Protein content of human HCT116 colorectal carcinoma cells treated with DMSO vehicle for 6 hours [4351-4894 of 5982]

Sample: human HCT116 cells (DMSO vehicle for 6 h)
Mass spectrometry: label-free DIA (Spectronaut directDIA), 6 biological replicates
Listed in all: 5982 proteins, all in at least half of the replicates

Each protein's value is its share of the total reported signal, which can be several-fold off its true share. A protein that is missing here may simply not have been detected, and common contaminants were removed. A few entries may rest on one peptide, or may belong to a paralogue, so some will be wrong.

Rank	Gene	Amount (ppm)	Found in
4351	PPP2R5C	15	6/6
4352	CDIPT	15	6/6
4353	PSMG3	15	6/6
4354	MFN2	15	6/6
4355	Q6ZSR9	15	6/6
4356	RPRD2	15	6/6
4357	DVL2	15	6/6
4358	TRMT6	15	6/6
4359	HIP1	15	6/6
4360	C19orf53	15	6/6
4361	SLU7	15	6/6
4362	ATP1A3	15	6/6
4363	ANKS1A	15	6/6
4364	UPP1	15	6/6
4365	SCLY	15	6/6
4366	LGALS8	15	6/6
4367	DEGS1	15	6/6
4368	MARCHF5	15	6/6
4369	FAH	15	6/6
4370	COQ6	15	6/6
4371	FAM83D	15	6/6
4372	KRT20	15	6/6
4373	OXSM	15	6/6
4374	EEF1AKMT4/EEF1AKMT4-ECE2	15	6/6
4375	IRAK1	15	6/6
4376	FTSJ1	15	6/6
4377	EAF1	15	6/6
4378	PLEKHF2	15	6/6
4379	LPCAT4	15	6/6
4380	OSGEP	15	6/6
4381	TRMU	15	6/6
4382	MMP14	15	6/6
4383	PRKAB1	15	6/6
4384	DNAJC16	15	6/6
4385	BABAM1	15	6/6
4386	SELENOO	15	6/6
4387	RPAIN	15	6/6
4388	SIRT5	15	6/6
4389	CDK6	15	6/6
4390	TMEM41A	15	6/6
4391	ESRRA	15	6/6
4392	RCC1L	15	6/6
4393	TBC1D1	15	6/6
4394	HAUS1	15	6/6
4395	UBE2Q1	15	6/6
4396	TRIM32	15	6/6
4397	C1GALT1	15	6/6
4398	UGGT2	15	6/6
4399	FAM114A2	15	6/6
4400	PYGO2	15	6/6
4401	MAN2B1	15	6/6
4402	NAA38	15	6/6
4403	USP33	15	6/6
4404	LMF2	15	6/6
4405	HMCES	15	6/6
4406	UBP1	15	6/6
4407	GINS3	15	6/6
4408	EAPP	15	6/6
4409	MUL1	15	6/6
4410	EGFL7	15	6/6
4411	BLOC1S5	15	6/6
4412	PCYOX1L	15	6/6
4413	PALD1	15	6/6
4414	TRIP11	15	6/6
4415	SASS6	15	6/6
4416	CDK5RAP1	15	6/6
4417	GDPD1	15	6/6
4418	SLC67A1	15	6/6
4419	VKORC1L1	15	6/6
4420	CDKN2AIP	15	6/6
4421	COMMD5	15	6/6
4422	PARD3	15	6/6
4423	NBEAL2	15	6/6
4424	TMEM259	15	6/6
4425	KNOP1	15	6/6
4426	TRAPPC10	15	6/6
4427	C1orf174	15	6/6
4428	TSR3	15	6/6
4429	LYRM4	14	6/6
4430	RABGEF1	14	6/6
4431	TBC1D10B	14	6/6
4432	FAM32A	14	6/6
4433	AAK1	14	6/6
4434	STX16	14	6/6
4435	CNOT4	14	6/6
4436	SLC30A7	14	6/6
4437	PCGF2	14	6/6
4438	STBD1	14	6/6
4439	RAF1	14	6/6
4440	SLC52A2	14	6/6
4441	PAAF1	14	6/6
4442	PIP4P1	14	6/6
4443	FBXO6	14	6/6
4444	ABHD16A	14	6/6
4445	TMT1B	14	6/6
4446	WDR6	14	6/6
4447	CDYL	14	6/6
4448	ACTR6	14	6/6
4449	CCNB2	14	6/6
4450	FKBP15	14	6/6
4451	CDK12	14	6/6
4452	FCHO2	14	6/6
4453	SOX9	14	6/6
4454	PIGBOS1	14	6/6
4455	SLC35B1	14	6/6
4456	ZMYM3	14	6/6
4457	TNFAIP2	14	6/6
4458	ZFP91	14	6/6
4459	NGRN	14	6/6
4460	GTPBP3	14	6/6
4461	STMN3	14	6/6
4462	ERICH5	14	6/6
4463	TAX1BP1	14	6/6
4464	GINS2	14	6/6
4465	MAX	14	6/6
4466	USP6NL	14	6/6
4467	ATPAF1	14	6/6
4468	NMI	14	6/6
4469	TNFRSF12A	14	6/6
4470	NUSAP1	14	6/6
4471	EDRF1	14	6/6
4472	GRIPAP1	14	6/6
4473	SDC4	14	6/6
4474	TMEM230	14	6/6
4475	SLC38A1	14	6/6
4476	FNTB	14	6/6
4477	CKAP2	14	6/6
4478	PLCG1	14	6/6
4479	USP34	14	6/6
4480	PLSCR1	14	6/6
4481	AVEN	14	6/6
4482	PIP5K1A	14	6/6
4483	MTO1	14	6/6
4484	HACL1	14	6/6
4485	URGCP	14	6/6
4486	BRMS1	14	6/6
4487	POLR3D	14	6/6
4488	INTS2	14	6/6
4489	KAT7	14	6/6
4490	SDF2	14	6/6
4491	FADD	14	6/6
4492	EHHADH	14	6/6
4493	PPP2R5A	14	6/6
4494	CAVIN3	14	6/6
4495	RAB12	14	6/6
4496	DHX8	14	6/6
4497	ZWINT	14	6/6
4498	PTAR1	14	6/6
4499	ZNF148	14	6/6
4500	CD99	14	6/6
4501	MAP7D3	14	6/6
4502	DHX35	14	6/6
4503	HID1	14	6/6
4504	FER	14	6/6
4505	DIAPH3	14	6/6
4506	KRAS	14	6/6
4507	UBE2F	14	6/6
4508	RSRC2	14	6/6
4509	CACUL1	14	6/6
4510	SNIP1	14	6/6
4511	TRIM27	14	6/6
4512	TCEAL4	14	6/6
4513	KCTD14	14	6/6
4514	SMAD5	14	6/6
4515	APOOL	14	6/6
4516	GALNT12	14	6/6
4517	FNBP1L	14	6/6
4518	DGKA	14	6/6
4519	PIK3C2A	14	6/6
4520	PDZD8	14	6/6
4521	MAPK8	14	6/6
4522	PABIR2	14	6/6
4523	VPS11	14	6/6
4524	ANAPC5	14	6/6
4525	RRN3	14	6/6
4526	ELL	14	6/6
4527	CHTF8	14	6/6
4528	ELF1	14	6/6
4529	SETDB1	14	6/6
4530	CLU	14	6/6
4531	TIMM10B	14	6/6
4532	ELOA	14	6/6
4533	OGFOD3	14	6/6
4534	MND1	14	6/6
4535	TAF2	14	6/6
4536	YAE1	14	6/6
4537	TMED8	14	6/6
4538	NISCH	14	6/6
4539	CHCHD4	14	6/6
4540	TRABD	14	6/6
4541	ZFP36L2	14	6/6
4542	FLVCR1	14	6/6
4543	MED22	14	6/6
4544	HMG20B	14	6/6
4545	NAXD	14	6/6
4546	SLC4A7	14	6/6
4547	MED30	14	6/6
4548	ELOVL1	14	6/6
4549	KITLG	14	6/6
4550	RAD54B	14	6/6
4551	AACS	14	6/6
4552	ACBD5	14	6/6
4553	MIER3/MIER2	13	6/6
4554	INTS14	13	6/6
4555	ERCC1	13	6/6
4556	AIDA	13	6/6
4557	MORC3	13	6/6
4558	PALM	13	6/6
4559	ABCB7	13	6/6
4560	PLCD3	13	6/6
4561	MRPL33	13	6/6
4562	MPG	13	6/6
4563	PTGR3	13	6/6
4564	GDE1	13	6/6
4565	STX6	13	6/6
4566	ARMH3	13	6/6
4567	QRSL1	13	6/6
4568	TLK2	13	6/6
4569	CMIP	13	6/6
4570	BAP1	13	6/6
4571	RAB29	13	6/6
4572	EPB41L1	13	6/6
4573	ZMIZ2	13	6/6
4574	GTF2H4	13	6/6
4575	TUBGCP4	13	6/6
4576	RBM33	13	6/6
4577	RTF2	13	6/6
4578	ZNFX1	13	6/6
4579	NCALD	13	6/6
4580	DHX34	13	6/6
4581	CLK3	13	6/6
4582	D2HGDH	13	6/6
4583	UFSP2	13	6/6
4584	CTDNEP1	13	6/6
4585	ZFAND6	13	6/6
4586	DVL3	13	6/6
4587	MAPRE3	13	6/6
4588	SLC12A7	13	6/6
4589	ZC3HC1	13	6/6
4590	TRAF7	13	6/6
4591	MORC2	13	6/6
4592	MAGT1	13	6/6
4593	RPAP1	13	6/6
4594	TLK1	13	6/6
4595	GFER	13	6/6
4596	EPHX2	13	6/6
4597	APOBEC3B	13	6/6
4598	CFAP36	13	6/6
4599	PFKFB3	13	6/6
4600	BEND3	13	6/6
4601	NAA30	13	6/6
4602	SFXN4	13	6/6
4603	SIN3B	13	6/6
4604	MED29	13	6/6
4605	SLC38A10	13	6/6
4606	FRMD8	13	6/6
4607	MLLT1	13	6/6
4608	CRYL1	13	6/6
4609	BLOC1S4	13	6/6
4610	HAUS3	13	6/6
4611	PXMP2	13	6/6
4612	ENPP4	13	6/6
4613	ATP6V0A2	13	6/6
4614	MDP1	13	6/6
4615	ZNHIT2	13	6/6
4616	MAP4K4	13	6/6
4617	LIPA	13	6/6
4618	XRN1	13	6/6
4619	MBP	13	6/6
4620	LTBR	13	6/6
4621	CRIP2	13	6/6
4622	ITFG1	13	6/6
4623	DAXX	13	6/6
4624	KLHL36	13	6/6
4625	BCKDK	13	6/6
4626	WASHC4	13	6/6
4627	PNKD	13	6/6
4628	HSD17B7	13	6/6
4629	PUDP	13	6/6
4630	ATG9A	13	6/6
4631	TMEM237	13	6/6
4632	NEPRO	13	6/6
4633	MGAT2	13	6/6
4634	SHOC2	13	6/6
4635	BIRC2	13	6/6
4636	RECQL5	13	6/6
4637	CAMSAP1	13	6/6
4638	UGT8	13	6/6
4639	SYNRG	13	6/6
4640	C1orf198	13	6/6
4641	HAUS6	13	6/6
4642	RALGAPB	13	6/6
4643	TIMM23	13	6/6
4644	RXRB	13	6/6
4645	FERMT2	13	6/6
4646	HINT3	13	6/6
4647	PALS1	13	6/6
4648	BRD8	13	6/6
4649	EIF1AY	13	6/6
4650	GTF2H5	13	6/6
4651	TAF5	13	6/6
4652	FNBP4	13	6/6
4653	COL18A1	13	6/6
4654	MTMR6	13	6/6
4655	NOCT	13	6/6
4656	SLAIN2	13	6/6
4657	ZBTB7B	13	6/6
4658	FAM83G	13	6/6
4659	OCRL	13	6/6
4660	TP53I11	13	6/6
4661	IFT22	13	6/6
4662	ENOSF1	13	6/6
4663	TAMM41	13	6/6
4664	SRGAP2	13	6/6
4665	BCAP29	13	6/6
4666	PPM1F	13	6/6
4667	KIF15	13	6/6
4668	TMX4	13	6/6
4669	TTC5	13	6/6
4670	MRE11	13	6/6
4671	RRP8	13	6/6
4672	FAM171A2/FAM171A1	13	6/6
4673	ZNF280C	13	6/6
4674	ARMC8	13	6/6
4675	EMC10	13	6/6
4676	CINP	13	6/6
4677	RBM19	12	6/6
4678	POLG	12	6/6
4679	ELP6	12	6/6
4680	ATN1	12	6/6
4681	CASP9	12	6/6
4682	ABCC4	12	6/6
4683	CARD19	12	6/6
4684	AMDHD2	12	6/6
4685	ARPIN	12	6/6
4686	FMC1	12	6/6
4687	ALG6	12	6/6
4688	KHNYN	12	6/6
4689	PCF11	12	6/6
4690	ZCCHC7	12	6/6
4691	MED13	12	6/6
4692	DUSP4	12	6/6
4693	P3H4	12	6/6
4694	BRCC3	12	6/6
4695	QTRT2	12	6/6
4696	EXD2	12	6/6
4697	C17orf75	12	6/6
4698	WRAP53	12	6/6
4699	UBXN6	12	6/6
4700	MT-ND3	12	6/6
4701	BLOC1S3	12	6/6
4702	LRRC20	12	6/6
4703	MGRN1	12	6/6
4704	CDKN1A	12	6/6
4705	REX1BD	12	6/6
4706	RSF1	12	6/6
4707	STIM2	12	6/6
4708	GLCE	12	6/6
4709	ZGPAT	12	6/6
4710	CARS2	12	6/6
4711	SEZ6L2	12	6/6
4712	PPP1R35	12	6/6
4713	MIS12	12	6/6
4714	PRRC2B	12	6/6
4715	PURB	12	6/6
4716	MED18	12	6/6
4717	ZDHHC5	12	6/6
4718	GFM2	12	6/6
4719	BRIP1	12	6/6
4720	SMAP2	12	6/6
4721	MBD3	12	6/6
4722	AKT1	12	6/6
4723	NEU1	12	6/6
4724	DPH6	12	6/6
4725	PSTPIP2	12	6/6
4726	ZBTB40	12	6/6
4727	COA1	12	6/6
4728	NOTCH1	12	6/6
4729	GALM	12	6/6
4730	RUSC1	12	6/6
4731	NDC1	12	6/6
4732	PTPN2	12	6/6
4733	DPH3	12	6/6
4734	MYD88	12	6/6
4735	SAP130	12	6/6
4736	B3GAT3	12	6/6
4737	MYO9B	12	6/6
4738	BSDC1	12	6/6
4739	MAFF	12	6/6
4740	TOP2B	12	6/6
4741	YEATS4	12	6/6
4742	TLE5	12	6/6
4743	FBXO28	12	6/6
4744	SCFD2	12	6/6
4745	KIAA1217	12	6/6
4746	ATF7IP	12	6/6
4747	LDAH	12	6/6
4748	VPS13C	12	6/6
4749	HPN	12	6/6
4750	SNX8	12	6/6
4751	EZH2	12	6/6
4752	RNF14	12	6/6
4753	HAUS4	12	6/6
4754	GEMIN2	12	6/6
4755	ARHGEF18	12	6/6
4756	MTCH1	12	6/6
4757	TBC1D2	12	6/6
4758	IFI35	12	6/6
4759	SLC19A1	12	6/6
4760	CEP43	12	6/6
4761	SLC39A14	12	6/6
4762	BRAP	12	6/6
4763	SMG9	12	6/6
4764	KLK6	12	6/6
4765	TMF1	12	6/6
4766	TMEM258	12	6/6
4767	ABCB10	12	6/6
4768	ACYP2	12	6/6
4769	TIPIN	12	6/6
4770	KAT8	12	6/6
4771	TTL	12	6/6
4772	PIK3C3	12	6/6
4773	DPH2	12	6/6
4774	ATG12	12	6/6
4775	PTPRF	12	6/6
4776	SMYD5	12	6/6
4777	CDC23	12	6/6
4778	TASOR2	12	6/6
4779	FLOT1	12	6/6
4780	PCGF6	12	6/6
4781	COPS7B	12	6/6
4782	TBC1D24	12	6/6
4783	HOXB4	12	6/6
4784	TMEM256	12	6/6
4785	QPCTL	12	6/6
4786	RABGAP1L	12	6/6
4787	APH1A	12	6/6
4788	DDHD1	12	6/6
4789	RPL26L1	12	6/6
4790	SQLE	12	6/6
4791	YES1	12	6/6
4792	FTH1	12	6/6
4793	MTERF4	12	6/6
4794	P4HTM	12	6/6
4795	KANSL2	12	6/6
4796	PATJ	12	6/6
4797	EIF4E2	12	6/6
4798	CTNNBIP1	12	6/6
4799	ARID2	12	6/6
4800	TMC4	12	6/6
4801	SIRT1	12	6/6
4802	CLK4	12	6/6
4803	VPS72	12	6/6
4804	CGN	12	6/6
4805	TRIT1	12	6/6
4806	RIPOR1	11	6/6
4807	SLC39A10	11	6/6
4808	TIMM29	11	6/6
4809	EIF4ENIF1	11	6/6
4810	DHX32	11	6/6
4811	USP16	11	6/6
4812	TOR1B	11	6/6
4813	NFAT5	11	6/6
4814	ZFYVE16	11	6/6
4815	TMEM115	11	6/6
4816	OASL	11	6/6
4817	TTC9C	11	6/6
4818	PTPMT1	11	6/6
4819	EPN1	11	6/6
4820	FBXO9	11	6/6
4821	AEBP2	11	6/6
4822	DNTTIP1	11	6/6
4823	MARK3	11	6/6
4824	WIPI2	11	6/6
4825	FHIP2A	11	6/6
4826	RIOK2	11	6/6
4827	GPATCH1	11	6/6
4828	NUMB	11	6/6
4829	DYM	11	6/6
4830	Mgu	11	6/6
4831	MROH1	11	6/6
4832	RICTOR	11	6/6
4833	HDDC3	11	6/6
4834	CIAO3	11	6/6
4835	CLASP2	11	6/6
4836	PLEKHA5	11	6/6
4837	IPO8	11	6/6
4838	CXorf38	11	6/6
4839	CD276	11	6/6
4840	TMEM30A	11	6/6
4841	SPATS2	11	6/6
4842	OXR1	11	6/6
4843	WDR76	11	6/6
4844	WARS2	11	6/6
4845	KIF13B	11	6/6
4846	TOP3B	11	6/6
4847	SETD1A	11	6/6
4848	CEP170B	11	6/6
4849	GCDH	11	6/6
4850	PARD6B	11	6/6
4851	ZFAND3	11	6/6
4852	NSD3	11	6/6
4853	EHBP1	11	6/6
4854	LDAF1	11	6/6
4855	SKA3	11	6/6
4856	CAPN7	11	6/6
4857	B3GLCT	11	6/6
4858	PTCD1	11	6/6
4859	EPS8L1	11	6/6
4860	CTDSP1	11	6/6
4861	FAM111A	11	6/6
4862	C2CD5	11	6/6
4863	RPUSD3	11	6/6
4864	ZMYM4	11	6/6
4865	GMPR	11	6/6
4866	BCKDHB	11	6/6
4867	PIBF1	11	6/6
4868	PRCC	11	6/6
4869	MYC	11	6/6
4870	CYBC1	11	6/6
4871	GLB1L2	11	6/6
4872	FAM120B	11	6/6
4873	SNRNP48	11	6/6
4874	SLC39A11	11	6/6
4875	SDR39U1	11	6/6
4876	VPS18	11	6/6
4877	UBAC2	11	6/6
4878	COQ7	11	6/6
4879	ZNF768	11	6/6
4880	RHBDD1	11	6/6
4881	TSSC4	11	6/6
4882	RASA3	11	6/6
4883	GPALPP1	11	6/6
4884	CLASRP	11	6/6
4885	ZDHHC17	11	6/6
4886	CNKSR1	11	6/6
4887	TAF5L	11	6/6
4888	YTHDF1	11	6/6
4889	TIMP1	11	6/6
4890	RNF10	11	6/6
4891	SUDS3	11	6/6
4892	TSEN2	11	6/6
4893	ZDHHC23	11	5/6
4894	SIKE1	11	6/6